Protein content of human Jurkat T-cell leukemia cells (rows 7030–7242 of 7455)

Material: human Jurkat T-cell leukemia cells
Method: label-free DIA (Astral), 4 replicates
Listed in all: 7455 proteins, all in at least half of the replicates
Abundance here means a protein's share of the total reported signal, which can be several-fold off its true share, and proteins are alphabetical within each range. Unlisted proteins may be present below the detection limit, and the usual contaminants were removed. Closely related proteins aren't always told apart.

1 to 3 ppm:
AADAT – Kynurenine/alpha-aminoadipate aminotransferase, mitochondrial [Q8N5Z0]
ABTB3 – Ankyrin repeat- and BTB/POZ domain-containing protein 3 [A6QL63]
ACACB – Acetyl-CoA carboxylase 2 [O00763]
ACSL6 – Long-chain-fatty-acid--CoA ligase 6 [Q9UKU0]
ADAT2 – tRNA-specific adenosine deaminase 2 [Q7Z6V5]
AKIP1 – A-kinase-interacting protein 1 [Q9NQ31]
APBB2 – Amyloid beta precursor protein binding family B member 2 [Q92870]
ARL5A – ADP-ribosylation factor-like protein 5A [Q9Y689]
ASB3 – Ankyrin repeat and SOCS box protein 3 [Q9Y575]
C16orf87 – UPF0547 protein C16orf87 [Q6PH81]
C6orf120 – UPF0669 protein C6orf120 [Q7Z4R8]
CARD11 – Caspase recruitment domain-containing protein 11 [Q9BXL7]
CCDC120 – Coiled-coil domain-containing protein 120 [Q96HB5]
CCDC24 – Coiled-coil domain-containing protein 24 [Q8N4L8]
CCDC28A – Coiled-coil domain-containing protein 28A [Q8IWP9]
CENPO – Centromere protein O [Q9BU64]
CEP120 – Centrosomal protein of 120 kDa [Q8N960]
CLUAP1 – Clusterin-associated protein 1 [Q96AJ1]
DAPK1 – Death-associated protein kinase 1 [P53355]
DENND1C – DENN domain-containing protein 1C [Q8IV53]
DIPK1A – Divergent protein kinase domain 1A [Q5T7M9]
DXO – Decapping and exoribonuclease protein [O77932]
EEF1AKMT1 – EEF1A lysine methyltransferase 1 [Q8WVE0]
ELAC1 – Zinc phosphodiesterase ELAC protein 1 [Q9H777]
ENTPD5 – Nucleoside diphosphate phosphatase ENTPD5 [O75356]
ERICH5 – Glutamate-rich protein 5 [Q6P6B1]
EVI2B – Protein EVI2B [P34910]
FAM221A – Protein FAM221A [A4D161]
FBXO25 – F-box only protein 25 [Q8TCJ0]
GPATCH3 – G patch domain-containing protein 3 [Q96I76]
GRAMD1A – Protein Aster-A [Q96CP6]
GRK5 – G protein-coupled receptor kinase 5 [P34947]
GXYLT2 – Glucoside xylosyltransferase 2 [A0PJZ3]
HINFP – Histone H4 transcription factor [Q9BQA5]
HYCC2 – Hyccin 2 [Q8IXS8]
IP6K2 – Inositol hexakisphosphate kinase 2 [Q9UHH9]
ITGB1BP1 – Integrin beta-1-binding protein 1 [O14713]
LARP1B – La-related protein 1B [Q659C4]
MARCHF6 – E3 ubiquitin-protein ligase MARCHF6 [O60337]
MEF2A – Myocyte-specific enhancer factor 2A [Q02078]
MFSD9 – Major facilitator superfamily domain-containing protein 9 [Q8NBP5]
MGAT4A – Alpha-1,3-mannosyl-glycoprotein 4-beta-N-acetylglucosaminyltransferase A [Q9UM21]
MPHOSPH9 – M-phase phosphoprotein 9 [Q99550]
MPV17L2 – Mpv17-like protein 2 [Q567V2]
NAIF1 – Nuclear apoptosis-inducing factor 1 [Q69YI7]
NCR3LG1 – Natural cytotoxicity triggering receptor 3 ligand 1 [Q68D85]
NDUFB1 – NADH dehydrogenase [ubiquinone] 1 beta subcomplex subunit 1 [O75438]
NSUN3 – tRNA (cytosine(34)-C(5))-methyltransferase, mitochondrial [Q9H649]
OTULINL – Inactive ubiquitin thioesterase OTULINL [Q9NUU6]
PANK1 – Pantothenate kinase 1 [Q8TE04]
PEX10 – Peroxisome biogenesis factor 10 [O60683]
PGPEP1 – Pyroglutamyl-peptidase 1 [Q9NXJ5]
PLEKHB2 – Pleckstrin homology domain-containing family B member 2 [Q96CS7]
POLR3K – DNA-directed RNA polymerase III subunit RPC10 [Q9Y2Y1]
PPM1L – Protein phosphatase 1L [Q5SGD2]
PPP2R3C – Serine/threonine-protein phosphatase 2A regulatory subunit B'' subunit gamma [Q969Q6]
PRAG1 – Inactive tyrosine-protein kinase PRAG1 [Q86YV5]
RBL2 – Retinoblastoma-like protein 2 [Q08999]
RETREG2 – Reticulophagy regulator 2 [Q8NC44]
RFXANK – DNA-binding protein RFXANK [O14593]
RINL – Ras and Rab interactor-like protein [Q6ZS11]
RIPK3 – Receptor-interacting serine/threonine-protein kinase 3 [Q9Y572]
RIPOR2 – Rho family-interacting cell polarization regulator 2 [Q9Y4F9]
RNF146 – E3 ubiquitin-protein ligase RNF146 [Q9NTX7]
SAMD9L – Sterile alpha motif domain-containing protein 9-like [Q8IVG5]
SCMH1 – Polycomb protein SCMH1 [Q96GD3]
SENP6 – Sentrin-specific protease 6 [Q9GZR1]
SLC35E2B – Solute carrier family 35 member E2B [P0CK96]
SLC38A9 – Neutral amino acid transporter 9 [Q8NBW4]
SLC8B1 – Mitochondrial sodium/calcium exchanger protein [Q6J4K2]
SPPL2A – Signal peptide peptidase-like 2A [Q8TCT8]
SREBF1 – Sterol regulatory element-binding protein 1 [P36956]
SSX2IP – Afadin- and alpha-actinin-binding protein [Q9Y2D8]
TAF1C – TATA box-binding protein-associated factor RNA polymerase I subunit C [Q15572]
TBL1X – F-box-like/WD repeat-containing protein TBL1X [O60907]
TCEA2 – Transcription elongation factor A protein 2 [Q15560]
TMEM63A – Mechanosensitive cation channel TMEM63A [O94886]
TMOD2 – Tropomodulin-2 [Q9NZR1]
TPGS1 – Tubulin polyglutamylase complex subunit 1 [Q6ZTW0]
TRMT2B – tRNA (uracil-5-)-methyltransferase homolog B [Q96GJ1]
TXNDC11 – Thioredoxin domain-containing protein 11 [Q6PKC3]
USP54 – Ubiquitin carboxyl-terminal hydrolase 54 [Q70EL1]
WIPF2 – WAS/WASL-interacting protein family member 2 [Q8TF74]
YES1 – Tyrosine-protein kinase Yes [P07947]
ZDHHC18 – Palmitoyltransferase ZDHHC18 [Q9NUE0]
ZNF195 – Zinc finger protein 195 [O14628]
ZNF385A – Zinc finger protein 385A [Q96PM9]
ZNF410 – Zinc finger protein 410 [Q86VK4]
ZNF445 – Zinc finger protein 445 [P59923]
ZNF770 – Zinc finger protein 770 [Q6IQ21]
ZNRF1 – E3 ubiquitin-protein ligase ZNRF1 [Q8ND25]

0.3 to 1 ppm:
ABHD17B – Alpha/beta hydrolase domain-containing protein 17B [Q5VST6]
AFG1L – AFG1-like ATPase [Q8WV93]
AMACR – Alpha-methylacyl-CoA racemase [Q9UHK6]
AREL1 – Apoptosis-resistant E3 ubiquitin protein ligase 1 [O15033]
BAK1 – Bcl-2 homologous antagonist/killer [Q16611]
BLOC1S1 – Biogenesis of lysosome-related organelles complex 1 subunit 1 [P78537]
BST1 – ADP-ribosyl cyclase/cyclic ADP-ribose hydrolase 2 [Q10588]
C1orf159 – Uncharacterized protein C1orf159 [Q96HA4]
C1orf43 – Protein C1orf43 [Q9BWL3]
C9orf50 – Uncharacterized protein C9orf50 [Q5SZB4]
CAPN15 – Calpain-15 [O75808]
CARD8 – Caspase recruitment domain-containing protein 8 [Q9Y2G2]
CCDC82 – Coiled-coil domain-containing protein 82 [Q8N4S0]
CDPF1 – Cysteine-rich DPF motif domain-containing protein 1 [Q6NVV7]
CEP68 – Centrosomal protein of 68 kDa [Q76N32]
CHIC2 – Cysteine-rich hydrophobic domain-containing protein 2 [Q9UKJ5]
CHPF2 – Chondroitin sulfate glucuronyltransferase [Q9P2E5]
CMC4 – Cx9C motif-containing protein 4 [P56277]
CPAP – Centrosomal P4.1-associated protein [Q9HC77]
CRAMP1 – Protein cramped-like [Q96RY5]
CTDSP1 – Carboxy-terminal domain RNA polymerase II polypeptide A small phosphatase 1 [Q9GZU7]
DENND11 – DENN domain-containing protein 11 [A4D1U4]
DMXL2 – DmX-like protein 2 [Q8TDJ6]
DNAJC10 – DnaJ homolog subfamily C member 10 [Q8IXB1]
DNAJC14 – DnaJ homolog subfamily C member 14 [Q6Y2X3]
DNMT3B – DNA (cytosine-5)-methyltransferase 3B [Q9UBC3]
DUSP9 – Dual specificity protein phosphatase 9 [Q99956]
DZIP3 – E3 ubiquitin-protein ligase DZIP3 [Q86Y13]
EDEM2 – ER degradation-enhancing alpha-mannosidase-like protein 2 [Q9BV94]
ENDOG – Endonuclease G, mitochondrial [Q14249]
ERCC8 – DNA excision repair protein ERCC-8 [Q13216]
FAM117A – Protein FAM117A [Q9C073]
FAM161A – Protein FAM161A [Q3B820]
FAM193A – Protein FAM193A [P78312]
FAM204A – Protein FAM204A [Q9H8W3]
FANCL – E3 ubiquitin-protein ligase FANCL [Q9NW38]
FHIT – Bis(5'-adenosyl)-triphosphatase [P49789]
FRRS1L – DOMON domain-containing protein FRRS1L [Q9P0K9]
FSD1L – FSD1-like protein [Q9BXM9]
GGT7 – Glutathione hydrolase 7 [Q9UJ14]
GMCL1 – Germ cell-less protein-like 1 [Q96IK5]
HELQ – Helicase POLQ-like [Q8TDG4]
HSP90AA2P – Heat shock protein HSP 90-alpha A2 [Q14568]
JMJD7 – Bifunctional peptidase and (3S)-lysyl hydroxylase JMJD7 [P0C870]
KCT2 – Keratinocyte-associated transmembrane protein 2 [Q8NC54]
KCTD20 – BTB/POZ domain-containing protein KCTD20 [Q7Z5Y7]
KLHL26 – Kelch-like protein 26 [Q53HC5]
LARP6 – La-related protein 6 [Q9BRS8]
MANBAL – Protein MANBAL [Q9NQG1]
MAST2 – Microtubule-associated serine/threonine-protein kinase 2 [Q6P0Q8]
ME3 – NADP-dependent malic enzyme, mitochondrial [Q16798]
METAP1D – Methionine aminopeptidase 1D, mitochondrial [Q6UB28]
MFSD6 – Major facilitator superfamily domain-containing protein 6 [Q6ZSS7]
MKRN3 – E3 ubiquitin-protein ligase makorin-3 [Q13064]
MSANTD4 – Myb/SANT-like DNA-binding domain-containing protein 4 [Q8NCY6]
MTERF1 – Transcription termination factor 1, mitochondrial [Q99551]
MTF1 – Metal regulatory transcription factor 1 [Q14872]
MTG2 – Mitochondrial ribosome-associated GTPase 2 [Q9H4K7]
MTRFR – Mitochondrial translation release factor in rescue [Q9H3J6]
NAB1 – NGFI-A-binding protein 1 [Q13506]
NEK2 – Serine/threonine-protein kinase Nek2 [P51955]
NFIX – Nuclear factor 1 X-type [Q14938]
OTUD3 – OTU domain-containing protein 3 [Q5T2D3]
PACS2 – Phosphofurin acidic cluster sorting protein 2 [Q86VP3]
PCBP4 – Poly(rC)-binding protein 4 [P57723]
PEX2 – Peroxisome biogenesis factor 2 [P28328]
PEX7 – Peroxisomal targeting signal 2 receptor [O00628]
PGAP6 – Post-GPI attachment to proteins factor 6 [Q9HCN3]
PHETA1 – Sesquipedalian-1 [Q8N4B1]
POLK – DNA polymerase kappa [Q9UBT6]
POLL – DNA polymerase lambda [Q9UGP5]
PPP2R3B – Serine/threonine-protein phosphatase 2A regulatory subunit B'' subunit beta [Q9Y5P8]
PRELID3B – PRELI domain containing protein 3B [Q9Y3B1]
PTOV1 – Prostate tumor-overexpressed gene 1 protein [Q86YD1]
R3HCC1L – Coiled-coil domain-containing protein R3HCC1L [Q7Z5L2]
RAB30 – Ras-related protein Rab-30 [Q15771]
RASA4/RASA4B – Ras GTPase-activating protein 4 [O43374]
RASSF3 – Ras association domain-containing protein 3 [Q86WH2]
RBMS1 – RNA-binding motif, single-stranded-interacting protein 1 [P29558]
REST – RE1-silencing transcription factor [Q13127]
RIC8B – Chaperone Ric-8B [Q9NVN3]
RMDN2 – Regulator of microtubule dynamics protein 2 [Q96LZ7]
RNF187 – E3 ubiquitin-protein ligase RNF187 [Q5TA31]
RPGR – X-linked retinitis pigmentosa GTPase regulator [Q92834]
RUBCN – Run domain Beclin-1-interacting and cysteine-rich domain-containing protein [Q92622]
SALL2 – Sal-like protein 2 [Q9Y467]
SAV1 – Protein salvador homolog 1 [Q9H4B6]
SH2D5 – SH2 domain-containing protein 5 [Q6ZV89]
SIAE – Sialate O-acetylesterase [Q9HAT2]
SLC66A2 – Solute carrier family 66 member 2 [Q8N2U9]
SLCO4A1 – Solute carrier organic anion transporter family member 4A1 [Q96BD0]
SMAD1 – Mothers against decapentaplegic homolog 1 [Q15797]
SNAP47 – Synaptosomal-associated protein 47 [Q5SQN1]
SNX19 – Sorting nexin-19 [Q92543]
SORL1 – Sortilin-related receptor [Q92673]
SPRYD7 – SPRY domain-containing protein 7 [Q5W111]
STARD5 – StAR-related lipid transfer protein 5 [Q9NSY2]
STK16 – Serine/threonine-protein kinase 16 [O75716]
SUFU – Suppressor of fused homolog [Q9UMX1]
TADA2B – Transcriptional adapter 2-beta [Q86TJ2]
TAFAZZIN – Tafazzin [Q16635]
TFEB – Transcription factor EB [P19484]
TGFBR1 – TGF-beta receptor type-1 [P36897]
TMEM87B – Transmembrane protein 87B [Q96K49]
TMEM9B – Transmembrane protein 9B [Q9NQ34]
TPCN1 – Two pore channel protein 1 [Q9ULQ1]
TRAF4 – TNF receptor-associated factor 4 [Q9BUZ4]
TSTD2 – Thiosulfate sulfurtransferase/rhodanese-like domain-containing protein 2 [Q5T7W7]
TUG1 – Taurine up-regulated 1 protein [A0A6I8PU40]
UBXN10 – UBX domain-containing protein 10 [Q96LJ8]
UBXN2A – UBX domain-containing protein 2A [P68543]
VPS54 – Vacuolar protein sorting-associated protein 54 [Q9P1Q0]
WDFY2 – WD repeat and FYVE domain-containing protein 2 [Q96P53]
WWP1 – NEDD4-like E3 ubiquitin-protein ligase WWP1 [Q9H0M0]
ZBTB14 – Zinc finger and BTB domain-containing protein 14 [O43829]
ZBTB24 – Zinc finger and BTB domain-containing protein 24 [O43167]
ZBTB43 – Zinc finger and BTB domain-containing protein 43 [O43298]
ZC3H12A – Endoribonuclease ZC3H12A [Q5D1E8]
ZDHHC21 – Palmitoyltransferase ZDHHC21 [Q8IVQ6]
ZNF362 – Zinc finger protein 362 [Q5T0B9]
ZNF639 – Zinc finger protein 639 [Q9UID6]
ZNF689 – Zinc finger protein 689 [Q96CS4]